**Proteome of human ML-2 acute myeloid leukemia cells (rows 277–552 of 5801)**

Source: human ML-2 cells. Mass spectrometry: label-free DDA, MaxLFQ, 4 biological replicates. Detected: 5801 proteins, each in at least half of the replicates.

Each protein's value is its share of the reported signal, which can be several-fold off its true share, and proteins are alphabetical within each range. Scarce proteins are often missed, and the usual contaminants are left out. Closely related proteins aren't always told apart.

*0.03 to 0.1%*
gene_name	accession	protein_name
ABCE1	P61221	ATP-binding cassette sub-family E member 1
ACADVL	P49748	Very long-chain specific acyl-CoA dehydrogenase, mitochondrial
ACAT1	P24752	Acetyl-CoA acetyltransferase, mitochondrial
ACIN1	S4R3H4	Apoptotic chromatin condensation inducer 1
ACTR2	P61160	Actin-related protein 2
ADAR	P55265	Double-stranded RNA-specific adenosine deaminase
AHSA1	O95433	Activator of 90 kDa heat shock protein ATPase homolog 1
ALYREF	Q86V81	THO complex subunit 4
ANP32B	Q92688	Acidic leucine-rich nuclear phosphoprotein 32 family member B
AP1B1	Q10567	AP-1 complex subunit beta-1
APEX1	P27695	DNA repair nuclease/redox regulator APEX1
ARHGAP1	Q07960	Rho GTPase-activating protein 1
ARHGDIA	P52565	Rho GDP-dissociation inhibitor 1
ARHGEF2	Q92974	Rho guanine nucleotide exchange factor 2
ARPC1B	O15143	Actin-related protein 2/3 complex subunit 1B
ARPC2	O15144	Actin-related protein 2/3 complex subunit 2
ARPC4	P59998	Actin-related protein 2/3 complex subunit 4
ARPC5	O15511	Actin-related protein 2/3 complex subunit 5
ATL3	Q6DD88	Atlastin-3
ATP5F1C	P36542	ATP synthase F(1) complex subunit gamma, mitochondrial
ATP5PB	P24539	ATP synthase peripheral stalk subunit b, mitochondrial
ATP5PD	O75947	ATP synthase peripheral stalk subunit d, mitochondrial
ATP5PO	P48047	ATP synthase peripheral stalk subunit OSCP, mitochondrial
BCAP31	P51572	B-cell receptor-associated protein 31
C1QBP	Q07021	Complement component 1 Q subcomponent-binding protein, mitochondrial
CACYBP	Q9HB71	Calcyclin-binding protein
CALM1	E7EMB3	Calmodulin
CAP1	Q01518	Adenylyl cyclase-associated protein 1
CAPZA1	P52907	F-actin-capping protein subunit alpha-1
CAPZB	P47756	F-actin-capping protein subunit beta
CBX3	Q13185	Chromobox protein homolog 3
CBX5	P45973	Chromobox protein homolog 5
CCAR2	Q8N163	Cell cycle and apoptosis regulator protein 2
CCT6A	P40227	T-complex protein 1 subunit zeta
CCT7	Q99832	T-complex protein 1 subunit eta
CES1	P23141	Liver carboxylesterase 1
CHCHD3	Q9NX63	MICOS complex subunit MIC19
CHD4	Q14839	Chromodomain-helicase-DNA-binding protein 4
CNDP2	Q96KP4	Cytosolic non-specific dipeptidase
COMT	P21964	Catechol O-methyltransferase
COPA	P53621	Coatomer subunit alpha
COPB1	P53618	Coatomer subunit beta
COPB2	P35606	Coatomer subunit beta'
COX4I1	P13073	Cytochrome c oxidase subunit 4 isoform 1, mitochondrial
CS	O75390	Citrate synthase, mitochondrial
CSDE1	O75534	Cold shock domain-containing protein E1
CYB5B	O43169	Cytochrome b5 type B
DARS2	Q6PI48	Aspartate--tRNA ligase, mitochondrial
DBI	P07108	Acyl-CoA-binding protein
DDB1	Q16531	DNA damage-binding protein 1
DDOST	P39656	Dolichyl-diphosphooligosaccharide--protein glycosyltransferase 48 kDa subunit
DDX1	Q92499	ATP-dependent RNA helicase DDX1
DEK	P35659	Protein DEK
DHX15	O43143	ATP-dependent RNA helicase DHX15
DIAPH1	O60610	Protein diaphanous homolog 1
DNAJA1	P31689	DnaJ homolog subfamily A member 1
DNM1L	O00429	Dynamin-1-like protein
DNMT1	P26358	DNA (cytosine-5)-methyltransferase 1
DOCK2	Q92608	Dedicator of cytokinesis protein 2
DOCK8	Q8NF50	Dedicator of cytokinesis protein 8
DPYSL2	Q16555	Dihydropyrimidinase-related protein 2
ECH1	Q13011	Delta(3,5)-Delta(2,4)-dienoyl-CoA isomerase, mitochondrial
ECHS1	P30084	Enoyl-CoA hydratase, mitochondrial
EEF1B2	P24534	Elongation factor 1-beta
EIF2S1	P05198	Eukaryotic translation initiation factor 2 subunit 1
EIF2S3/EIF2S3B	P41091	Eukaryotic translation initiation factor 2 subunit 3
EIF3B	P55884	Eukaryotic translation initiation factor 3 subunit B
EIF3C/EIF3CL	Q99613	Eukaryotic translation initiation factor 3 subunit C
EIF3J	O75822	Eukaryotic translation initiation factor 3 subunit J
EIF3L	Q9Y262	Eukaryotic translation initiation factor 3 subunit L
EIF4A3	P38919	Eukaryotic initiation factor 4A-III
EIF4B	P23588	Eukaryotic translation initiation factor 4B
EIF5B	O60841	Eukaryotic translation initiation factor 5B
ELAVL1	Q15717	ELAV-like protein 1
ERP44	Q9BS26	Endoplasmic reticulum resident protein 44
ESD	P10768	S-formylglutathione hydrolase
ESYT1	Q9BSJ8	Extended synaptotagmin-1
ETFB	P38117	Electron transfer flavoprotein subunit beta
EZR	P15311	Ezrin
FABP5	Q01469	Fatty acid-binding protein 5
FBL	P22087	rRNA 2'-O-methyltransferase fibrillarin
FERMT3	Q86UX7	Fermitin family homolog 3
FMC1/LUC7L2	Q96HJ9	Protein FMC1 homolog
FUBP1	Q96AE4	Far upstream element-binding protein 1
FUS	P35637	RNA-binding protein FUS
G3BP1	Q13283	Ras GTPase-activating protein-binding protein 1
G6PD	P11413	Glucose-6-phosphate 1-dehydrogenase
GARS1	P41250	Glycine--tRNA ligase
GLO1	Q04760	Lactoylglutathione lyase
GMPS	P49915	GMP synthase [glutamine-hydrolyzing]
GNB1	P62873	Guanine nucleotide-binding protein G(I)/G(S)/G(T) subunit beta-1
GOT2	P00505	Aspartate aminotransferase, mitochondrial
GRB2	P62993	Growth factor receptor-bound protein 2
GRN	P28799	Progranulin
GSTO1	P78417	Glutathione S-transferase omega-1
GTF2I	P78347	General transcription factor II-I
H1-3	P16402	Histone H1.3
H3-3A	P84243	Histone H3.3
H3-7	Q5TEC6	Histone H3-7
H3C1	P68431	Histone H3.1
HADH	Q16836	Hydroxyacyl-coenzyme A dehydrogenase, mitochondrial
HCLS1	P14317	Hematopoietic lineage cell-specific protein
HDGF	P51858	Hepatoma-derived growth factor
HDLBP	Q00341	Vigilin
HLA-A	P04439	HLA class I histocompatibility antigen, A alpha chain
HMGA1	P17096	High mobility group protein HMG-I/HMG-Y
HNRNPAB	Q99729	Heterogeneous nuclear ribonucleoprotein A/B
HNRNPDL	O14979	Heterogeneous nuclear ribonucleoprotein D-like
HNRNPF	P52597	Heterogeneous nuclear ribonucleoprotein F
HNRNPH3	P31942	Heterogeneous nuclear ribonucleoprotein H3
HNRNPUL1	Q9BUJ2	Heterogeneous nuclear ribonucleoprotein U-like protein 1
HNRNPUL2	Q1KMD3	Heterogeneous nuclear ribonucleoprotein U-like protein 2
HP1BP3	Q5SSJ5	Heterochromatin protein 1-binding protein 3
HSD17B4	P51659	Peroxisomal multifunctional enzyme type 2
HSPE1	P61604	10 kDa heat shock protein, mitochondrial
HUWE1	Q7Z6Z7	E3 ubiquitin-protein ligase HUWE1
HYOU1	Q9Y4L1	Hypoxia up-regulated protein 1
IDH3A	P50213	Isocitrate dehydrogenase [NAD] subunit alpha, mitochondrial
ILF2	Q12905	Interleukin enhancer-binding factor 2
INPP5D	Q92835	Phosphatidylinositol 3,4,5-trisphosphate 5-phosphatase 1
IPO7	O95373	Importin-7
ITGAL	P20701	Integrin alpha-L
KARS1	Q15046	Lysine--tRNA ligase
KIF5B	P33176	Kinesin-1 heavy chain
LAMP1	P11279	Lysosome-associated membrane glycoprotein 1
LAP3	P28838	Cytosol aminopeptidase
LARS1	Q9P2J5	Leucine--tRNA ligase, cytoplasmic
LASP1	Q14847	LIM and SH3 domain protein 1
LMAN2	Q12907	Vesicular integral-membrane protein VIP36
LONP1	P36776	Lon protease homolog, mitochondrial
LRRC59	Q96AG4	Leucine-rich repeat-containing protein 59
LTA4H	P09960	Leukotriene A-4 hydrolase
MAN2C1	Q9NTJ4	Alpha-mannosidase 2C1
MARS1	P56192	Methionine--tRNA ligase, cytoplasmic
MAT2A	P31153	S-adenosylmethionine synthase isoform type-2
MDH1	P40925	Malate dehydrogenase, cytoplasmic
MIF	P14174	Macrophage migration inhibitory factor
MSH6	P52701	DNA mismatch repair protein Msh6
MYBBP1A	Q9BQG0	Myb-binding protein 1A
MYL12A	P19105	Myosin regulatory light chain 12A
MYO1F	O00160	Unconventional myosin-If
MYO1G	B0I1T2	Unconventional myosin-Ig
NAA15	Q9BXJ9	N-alpha-acetyltransferase 15, NatA auxiliary subunit
NARS1	O43776	Asparagine--tRNA ligase, cytoplasmic
NASP	P49321	Nuclear autoantigenic sperm protein
NCAPD2	Q15021	Condensin complex subunit 1
NOP2	P46087	28S rRNA (cytosine(4447)-C(5))-methyltransferase
NOP56	O00567	Nucleolar protein 56
NOP58	Q9Y2X3	Nucleolar protein 58
NSF	P46459	Vesicle-fusing ATPase
NUCB2	P80303	Nucleobindin-2
NUDC	Q9Y266	Nuclear migration protein nudC
NUP93	Q8N1F7	Nuclear pore complex protein Nup93
OLA1	Q9NTK5	Obg-like ATPase 1
PAK2	Q13177	Serine/threonine-protein kinase PAK 2
PDCD4	Q53EL6	Programmed cell death protein 4
PDS5B	Q9NTI5	Sister chromatid cohesion protein PDS5 homolog B
PFAS	O15067	Phosphoribosylformylglycinamidine synthase
PFKL	P17858	ATP-dependent 6-phosphofructokinase, liver type
PLD3	Q8IV08	5'-3' exonuclease PLD3
PLIN3	O60664	Perilipin-3
PNP	P00491	Purine nucleoside phosphorylase
PPA1	Q15181	Inorganic pyrophosphatase
PPA2	Q9H2U2	Inorganic pyrophosphatase 2, mitochondrial
PPP1CA	P62136	Serine/threonine-protein phosphatase PP1-alpha catalytic subunit
PRDX4	Q13162	Peroxiredoxin-4
PRPF19	Q9UMS4	Pre-mRNA-processing factor 19
PSMA5	P28066	Proteasome subunit alpha type-5
PSMD1	Q99460	26S proteasome non-ATPase regulatory subunit 1
PSMD11	O00231	26S proteasome non-ATPase regulatory subunit 11
PSMD13	Q9UNM6	26S proteasome non-ATPase regulatory subunit 13
PSMD2	Q13200	26S proteasome non-ATPase regulatory subunit 2
PSMD3	O43242	26S proteasome non-ATPase regulatory subunit 3
PSMD7	P51665	26S proteasome non-ATPase regulatory subunit 7
PSME2	Q9UL46	Proteasome activator complex subunit 2
PYCARD	Q9ULZ3	Apoptosis-associated speck-like protein containing a CARD
QARS1	P47897	Glutamine--tRNA ligase
RAB11A	P62491	Ras-related protein Rab-11A
RAB1A	P62820	Ras-related protein Rab-1A
RAB7A	P51149	Ras-related protein Rab-7a
RAD50	Q92878	DNA repair protein RAD50
RALY	Q9UKM9	RNA-binding protein Raly
RANBP1	P43487	Ran-specific GTPase-activating protein
RANBP2	P49792	E3 SUMO-protein ligase RanBP2
RANGAP1	P46060	Ran GTPase-activating protein 1
RAP1B/RAP1BL	P61224	Ras-related protein Rap-1b
RARS1	P54136	Arginine--tRNA ligase, cytoplasmic
RBM14	Q96PK6	RNA-binding protein 14
RBMX	P38159	RNA-binding motif protein, X chromosome
RCC2	Q9P258	Protein RCC2
RECQL	P46063	ATP-dependent DNA helicase Q1
RNPEP	Q9H4A4	Aminopeptidase B
RPL10	P27635	Large ribosomal subunit protein uL16
RPL13	P26373	Large ribosomal subunit protein eL13
RPL13A	P40429	Large ribosomal subunit protein uL13
RPL14	P50914	Large ribosomal subunit protein eL14
RPL18	Q07020	Large ribosomal subunit protein eL18
RPL18A	Q02543	Large ribosomal subunit protein eL20
RPL23	P62829	Large ribosomal subunit protein uL14
RPL23A	P62750	Large ribosomal subunit protein uL23
RPL24	P83731	Large ribosomal subunit protein eL24
RPL26	P61254	Large ribosomal subunit protein uL24
RPL27	P61353	Large ribosomal subunit protein eL27
RPL27A	P46776	Large ribosomal subunit protein uL15
RPL28	P46779	Large ribosomal subunit protein eL28
RPL32	P62910	Large ribosomal subunit protein eL32
RPL5	P46777	Large ribosomal subunit protein uL18
RPL9	P32969	Large ribosomal subunit protein uL6
RPN2	P04844	Dolichyl-diphosphooligosaccharide--protein glycosyltransferase subunit 2
RPS10-NUDT3	S4R435	Small ribosomal subunit protein eS10
RPS11	P62280	Small ribosomal subunit protein uS17
RPS12	P25398	Small ribosomal subunit protein eS12
RPS15A	P62244	Small ribosomal subunit protein uS8
RPS16	P62249	Small ribosomal subunit protein uS9
RPS17	P08708	Small ribosomal subunit protein eS17
RPS20	P60866	Small ribosomal subunit protein uS10
RPS23	P62266	Small ribosomal subunit protein uS12
RPS25	P62851	Small ribosomal subunit protein eS25
RPS27	P42677	Small ribosomal subunit protein eS27
RPS6	P62753	Small ribosomal subunit protein eS6
RPS7	P62081	Small ribosomal subunit protein eS7
RPS8	P62241	Small ribosomal subunit protein eS8
RSL1D1	O76021	Ribosomal L1 domain-containing protein 1
RUVBL1	Q9Y265	RuvB-like 1
RUVBL2	Q9Y230	RuvB-like 2
S100A11	P31949	Protein S100-A11
S100A4	P26447	Protein S100-A4
SCP2	P22307	Sterol carrier protein 2
SDHA	P31040	Succinate dehydrogenase [ubiquinone] flavoprotein subunit, mitochondrial
SF3B2	Q13435	Splicing factor 3B subunit 2
SLC3A2	P08195	Amino acid transporter heavy chain SLC3A2
SMARCA5	O60264	SWI/SNF-related matrix-associated actin-dependent regulator of chromatin subfamily A member 5
SMARCC2	Q8TAQ2	SWI/SNF complex subunit SMARCC2
SMC1A	Q14683	Structural maintenance of chromosomes protein 1A
SMC2	O95347	Structural maintenance of chromosomes protein 2
SMC3	Q9UQE7	Structural maintenance of chromosomes protein 3
SMC4	Q9NTJ3	Structural maintenance of chromosomes protein 4
SMCHD1	A6NHR9	Structural maintenance of chromosomes flexible hinge domain-containing protein 1
SNRNP70	P08621	U1 small nuclear ribonucleoprotein 70 kDa
SP100	P23497	Nuclear autoantigen Sp-100
SPTAN1	Q13813	Spectrin alpha chain, non-erythrocytic 1
SPTBN1	Q01082	Spectrin beta chain, non-erythrocytic 1
SRRM2	Q9UQ35	Serine/arginine repetitive matrix protein 2
SRRT	Q9BXP5	Serrate RNA effector molecule homolog
SRSF3	P84103	Serine/arginine-rich splicing factor 3
SRSF6	Q13247	Serine/arginine-rich splicing factor 6
SRSF7	Q16629	Serine/arginine-rich splicing factor 7
SSRP1	Q08945	FACT complex subunit SSRP1
ST13/ST13P5	P50502	Hsc70-interacting protein
STRAP	Q9Y3F4	Serine-threonine kinase receptor-associated protein
SWAP70	Q9UH65	Switch-associated protein 70
TARS1	P26639	Threonine--tRNA ligase 1, cytoplasmic
TCP1	P17987	T-complex protein 1 subunit alpha
THRAP3	Q9Y2W1	Thyroid hormone receptor-associated protein 3
TOP1	P11387	DNA topoisomerase 1
TOP2A	P11388	DNA topoisomerase 2-alpha
TPP2	P29144	Tripeptidyl-peptidase 2
TPT1	P13693	Translationally-controlled tumor protein
TRAP1	Q12931	Heat shock protein 75 kDa, mitochondrial
TXNDC5	Q8NBS9	Thioredoxin domain-containing protein 5
U2AF2	P26368	Splicing factor U2AF 65 kDa subunit
UGGT1	Q9NYU2	UDP-glucose:glycoprotein glucosyltransferase 1
UPF1	Q92900	Regulator of nonsense transcripts 1
UQCRC1	P31930	Cytochrome b-c1 complex subunit 1, mitochondrial
USP5	P45974	Ubiquitin carboxyl-terminal hydrolase 5
VAMP8	Q9BV40	Vesicle-associated membrane protein 8
VAPA	Q9P0L0	Vesicle-associated membrane protein-associated protein A
VCL	P18206	Vinculin
VDAC3	Q9Y277	Non-selective voltage-gated ion channel VDAC3
VPS35	Q96QK1	Vacuolar protein sorting-associated protein 35
VRK1	Q99986	Serine/threonine-protein kinase VRK1
XPO1	O14980	Exportin-1
YARS1	P54577	Tyrosine--tRNA ligase, cytoplasmic
YBX1	P67809	Y-box-binding protein 1
YWHAH	Q04917	14-3-3 protein eta
YWHAQ	P27348	14-3-3 protein theta